Title: Gnpda1 – Glucosamine-6-phosphate deaminase 1 in Mus musculus (entries 1 to 190 of 380)

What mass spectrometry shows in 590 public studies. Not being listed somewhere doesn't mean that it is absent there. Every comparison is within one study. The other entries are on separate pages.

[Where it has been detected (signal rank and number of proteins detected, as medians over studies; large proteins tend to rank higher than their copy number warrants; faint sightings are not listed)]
  cultured microglia  rank 470 of 7000 (1 study)
  splenic red pulp macrophages  rank 500 of 6400 (1 study)
  preosteoclasts  rank 490 of 5600 (1 study)
  peritoneal macrophages  rank 550 of 6800 (1 study)
  pluripotent stem cells  rank 580 of 7000 (1 study)
  kidney tubules  rank 580 of 6100 (2 studies, 530 to 620)
  testis  rank 550 of 5200 (9 studies, middle half 500 to 710)
  Hoxb8-derived macrophages  rank 560 of 5100 (2 studies, 390 to 730)
  gastruloids  rank 610 of 5000 (1 study)
  bone marrow-derived macrophages  rank 540 of 3600 (13 studies, middle half 390 to 650)
  BV-2 cells  rank 700 of 6000 (5 studies, 360 to 3300)
  bone marrow-derived macrophages (Mus musculus with Mycobacterium avium)  rank 420 of 2100 (1 study)
  gonadal white adipocytes  rank 840 of 7600 (1 study)
  B16 cells  rank 740 of 5600 (1 study)
  cancer-associated fibroblasts  rank 740 of 5500 (1 study)
  iKras PDAC cells  rank 720 of 5100 (1 study)
  kidney  rank 730 of 5100 (27 studies, middle half 640 to 910)
  midbrain  rank 730 of 5100 (1 study)
  liver endothelial cells  rank 660 of 4100 (1 study)
  sperm  rank 670 of 4200 (3 studies, 550 to 1200)
  microglia  rank 780 of 5600 (10 studies, middle half 640 to 970)
  nucleus pulposus  rank 680 of 4300 (1 study)
  spinal cord macrophages  rank 970 of 8400 (1 study)
  blood myeloid cells  rank 820 of 6000 (1 study)
  spermatocytes  rank 910 of 7000 (1 study)
  cultured hippocampal neurons  rank 730 of 4400 (1 study)
  immortalized bone marrow-derived macrophages  rank 820 of 5100 (3 studies, 610 to 930)
  round spermatids  rank 910 of 6100 (2 studies, 560 to 1300)
  dorsal root ganglion macrophages  rank 500 of 1900 (1 study)
  spermatogonia  rank 930 of 5900 (2 studies, 780 to 1100)
  peritoneal exudate cells  rank 850 of 4700 (1 study)
  late 2-cell embryo  rank 910 of 5200 (2 studies, 550 to 1300)
  intestinal juice  rank 240 of 360 (1 study)
  C2C12 cells  rank 1000 of 6100 (2 studies)
  pancreatic islets  rank 970 of 5500 (7 studies, 450 to 3100)
  MII oocytes  rank 950 of 5200 (2 studies, 720 to 1200)
  tenocytes  rank 1000 of 6200 (1 study)
  pancreatic ductal adenocarcinoma xenograft (Homo sapiens with Mus musculus)  rank 700 of 2800 (1 study)
  CD4+ T cells  rank 1100 of 7100 (7 studies, 750 to 2100)
  late 1-cell embryo  rank 990 of 5200 (2 studies, 660 to 1300)
  peritoneal mast cells  rank 940 of 4700 (1 study)
  embryonic stem cells  rank 980 of 5000 (23 studies, middle half 760 to 1300)
  lymph node T cells  rank 1200 of 7000 (1 study)
  spleen  rank 1200 of 6300 (12 studies, middle half 960 to 1400)
  visceral adipose tissue  rank 1400 of 8700 (1 study)
  natural killer cells  rank 1000 of 4600 (2 studies, 570 to 1500)
  MH22a cells  rank 1200 of 6300 (1 study)
  IMG microglial cells  rank 1300 of 7700 (2 studies, 1100 to 1600)
  lung tumor  rank 1100 of 5500 (1 study)
  liver sinusoidal endothelial cells  rank 1200 of 6500 (1 study)
  small intestine  rank 1200 of 6000 (2 studies, 1000 to 1400)
  gonadal adipose tissue  rank 1300 of 6400 (1 study)
  cortical thymic epithelial cells  rank 900 of 2900 (1 study)
  alveolar macrophages  rank 1100 of 4000 (1 study)
  embryo  rank 1200 of 5400 (2 studies, 1200 to 1300)
  ML-1 cells  rank 1400 of 7000 (1 study)
  ovary  rank 1400 of 6900 (2 studies, 1300 to 1500)
  cytotoxic T cells  rank 1400 of 6600 (5 studies, 1300 to 1900)
  bone marrow-derived dendritic cells (Mus musculus with Murine coronavirus)  rank 890 of 2600 (1 study)
  subcutaneous adipose tissue  rank 1600 of 8700 (1 study)
  bone marrow-derived dendritic cells  rank 950 of 2900 (2 studies, 870 to 1000)
  peripheral nerve  rank 960 of 2900 (1 study)
  B16-F10 cells  rank 1500 of 7400 (1 study)
  large intestine  rank 1500 of 7300 (1 study)
  bone marrow  rank 1400 of 6200 (3 studies, 990 to 1700)
  immortalized macrophages  rank 1100 of 3400 (2 studies, 820 to 1300)
  thymus  rank 1600 of 7800 (3 studies, 1300 to 1600)
  intestine  rank 1400 of 6000 (4 studies, 400 to 2900)
  inhibitory forebrain neurons  rank 1100 of 3800 (1 study)
  RAW264.7 cells  rank 1300 of 5100 (4 studies, 380 to 1600)
  osteoclasts  rank 1100 of 3400 (1 study)
  thalamus  rank 1800 of 8800 (1 study)
  T-cell blasts  rank 1200 of 4100 (1 study)
  neuroblastoma tumor  rank 1700 of 8200 (2 studies, 1300 to 2100)
  nucleus accumbens  rank 1400 of 5400 (1 study)
  synovial fluid  rank 850 of 2000 (1 study)
  granulosa cells  rank 1100 of 3200 (1 study)
  B cells  rank 1500 of 6000 (3 studies, 1300 to 2200)
  macrophages  rank 1400 of 5500 (2 studies, 580 to 2300)
  glomeruli  rank 1900 of 9700 (1 study)
  subcutaneous white adipose tissue  rank 1500 of 6100 (3 studies, 1100 to 2400)
  lung neutrophils  rank 1200 of 4000 (2 studies, 1100 to 1400)
  forebrain  rank 1700 of 7600 (1 study)
  epididymal white adipose tissue  rank 1400 of 4800 (5 studies, 1300 to 3000)
  adipose tissue  rank 1600 of 6500 (1 study)
  kidney glomerulus  rank 1900 of 8800 (1 study)
  hypothalamus  rank 1600 of 6000 (7 studies, 1100 to 2900)
  CD8+ T cells  rank 1700 of 6600 (13 studies, middle half 1200 to 1900)
  3T3-L1 adipocytes  rank 1100 of 3000 (1 study)
  jejunum  rank 1400 of 4500 (4 studies, 550 to 2000)
  MutuDC cells  rank 1700 of 6400 (1 study)
  monocytic MDSCs  rank 920 of 1900 (1 study)
  neural retina  rank 1700 of 6200 (2 studies, 1500 to 1900)
  activated splenocytes  rank 1500 of 5000 (1 study)
  small cell lung cancer cells  rank 1600 of 5700 (1 study)
  NCU10K cells  rank 1300 of 3600 (1 study)
  leukemia stem cells  rank 1700 of 6100 (2 studies, 1300 to 2100)
  stomach  rank 1900 of 7700 (3 studies, 1500 to 2600)
  γδT17 cells  rank 1700 of 6100 (1 study)
  reprogrammed hepatocytes  rank 1400 of 3800 (1 study)
  morula  rank 1500 of 4300 (2 studies, 1300 to 1600)
  T cells  rank 1700 of 6100 (3 studies, 930 to 2300)
  ventral tegmental area  rank 1300 of 3200 (1 study)
  marginal zone B cells  rank 1600 of 4900 (1 study)
  splenic marginal zone B cells  rank 1600 of 4900 (1 study)
  MIN6 cells  rank 1700 of 5600 (2 studies, 1100 to 2300)
  tendon  rank 1400 of 3600 (1 study)
  Hoxb8-derived neutrophils  rank 1400 of 3900 (1 study)
  Hepa 1-6 cells  rank 1800 of 6100 (2 studies, 1300 to 2300)
  urine  rank 1000 of 2000 (1 study)
  bone marrow monocytes  rank 1500 of 4100 (1 study)
  kidney (Mus musculus with Mouse kidney parvovirus)  rank 1100 of 2100 (1 study)
  bone marrow neutrophils  rank 1500 of 3800 (2 studies, 1300 to 1600)
  spleen B cells  rank 1800 of 5900 (2 studies, 1700 to 2000)
  Th17 cells  rank 1600 of 4600 (2 studies, 1100 to 2100)
  rectus femoris muscle  rank 1200 of 2700 (1 study)
  CGR8 cells  rank 1800 of 6000 (1 study)
  mast cells  rank 2000 of 6600 (1 study)
  spleen T cells  rank 1400 of 3300 (1 study)
  retinal progenitor cells  rank 1700 of 4700 (1 study)
  J774A.1 cells  rank 1900 of 5900 (1 study)
  Th2 cells  rank 2100 of 7200 (2 studies, 1900 to 2200)
  N9 microglia  rank 1900 of 6300 (1 study)
  spinal cord neural stem cells  rank 1800 of 5400 (1 study)
  RAW264.7 cells (Mus musculus with Streptococcus suis)  rank 1300 of 2800 (1 study)
  thoracic aorta  rank 2200 of 7900 (1 study)
  AML cells  rank 1900 of 5600 (1 study)
  glomerulus  rank 1600 of 4100 (4 studies, 1500 to 2100)
  right atrium  rank 1900 of 5500 (2 studies, 1600 to 2100)
  cortical astrocytes  rank 2000 of 6500 (1 study)
  splenic CD4+ T cells  rank 1000 of 1700 (1 study)
  lung  rank 2000 of 6000 (16 studies, middle half 1700 to 2600)
  calvarial osteoblasts  rank 1800 of 4800 (1 study)
  cortical cultures (Mus musculus with Human alphaherpesvirus 1)  rank 1600 of 4100 (1 study)
  blastocyst  rank 1700 of 4400 (3 studies, 1200 to 2100)
  cortex  rank 1700 of 4200 (3 studies, 1300 to 1700)
  podocytes  rank 1900 of 5500 (2 studies)
  cerebrospinal fluid  rank 1100 of 1900 (3 studies, 1100 to 1200)
  activated B cells  rank 2300 of 7800 (2 studies, 1800 to 2800)
  brainstem  rank 1800 of 5000 (2 studies, 1500 to 2200)
  left atrium  rank 1900 of 5300 (2 studies, 1600 to 2200)
  Y1 cells  rank 1500 of 3400 (1 study)
  skeletal muscle  rank 1500 of 3300 (9 studies, middle half 1200 to 2100)
  C2C12 myoblasts  rank 1100 of 1700 (1 study)
  C2C12 myotubes  rank 1600 of 3700 (2 studies, 1200 to 2100)
  astrocytes  rank 2200 of 6800 (2 studies, 1900 to 2500)
  medial prefrontal cortex  rank 1300 of 2400 (1 study)
  BMA3.1A7 cells  rank 2000 of 5500 (1 study)
  embryonic fibroblasts  rank 2200 of 6400 (19 studies, middle half 1800 to 3000)
  liver  rank 2000 of 5300 (69 studies, middle half 1700 to 2400)
  activated T cells  rank 1300 of 2300 (1 study)
  hippocampus  rank 1900 of 4800 (33 studies, middle half 1700 to 2300)
  brain endothelial cells  rank 2000 of 5500 (3 studies, 840 to 3000)
  diaphragm  rank 2200 of 6100 (1 study)
  posterior presomitic mesoderm  rank 2400 of 7400 (1 study)
  gastrocnemius muscle  rank 1700 of 3800 (4 studies, 310 to 2800)
  corpus callosum  rank 2000 of 5100 (2 studies, 1900 to 2100)
  brain  rank 2000 of 5400 (39 studies, middle half 1600 to 2500)
  retina  rank 2100 of 5900 (6 studies, 1700 to 2700)
  cortico-hippocampal neurons  rank 1700 of 3800 (1 study)
  reticulocytes  rank 1300 of 2000 (1 study)
  heart  rank 1900 of 4400 (22 studies, middle half 1600 to 2600)
  anterior presomitic mesoderm  rank 2500 of 7500 (1 study)
  pancreas  rank 2500 of 7400 (2 studies, 2100 to 2900)
  sciatic nerve  rank 1800 of 3900 (4 studies, 980 to 2800)
  heart left ventricle  rank 2100 of 5000 (3 studies, 1700 to 2800)
  somites  rank 2500 of 7500 (1 study)
  striatum  rank 2200 of 5700 (7 studies, 750 to 2900)
  cerebral cortex  rank 2100 of 5000 (11 studies, middle half 1700 to 2400)
  spinal cord  rank 1700 of 3400 (4 studies, 960 to 2800)
  fetal liver HSPCs  rank 1800 of 3800 (1 study)
  skin fibroblasts  rank 2200 of 5400 (1 study)
  right ventricle  rank 2100 of 4900 (3 studies, 1800 to 3000)
  cortical cultures  rank 2000 of 4200 (1 study)
  pericytes  rank 2100 of 5000 (1 study)
  LLC cells  rank 2200 of 5500 (1 study)
  fibroblasts  rank 2700 of 7900 (1 study)
  ileum  rank 2400 of 6100 (1 study)
  dorsal root ganglion  rank 2500 of 6600 (2 studies, 2500 to 2600)
  muscle-tendon junction  rank 1800 of 3400 (1 study)
  muscle  rank 1800 of 3500 (2 studies, 1400 to 2300)
  blood plasma  rank 1500 of 2400 (1 study)
  lens fiber cells  rank 1500 of 2300 (1 study)
  cerebellum  rank 2400 of 5700 (8 studies, middle half 1900 to 3100)
  cardiomyocytes  rank 2400 of 5800 (2 studies, 1600 to 3200)
  lung adenocarcinoma cells  rank 2400 of 5500 (1 study)
  blood progenitor cells  rank 2900 of 8300 (1 study)
  cortical neurons  rank 2500 of 6200 (4 studies, 2100 to 5100)
  naive CD4+ T cells  rank 1800 of 3100 (1 study)
  NIH-3T3 cells  rank 2200 of 4600 (6 studies, 820 to 3500)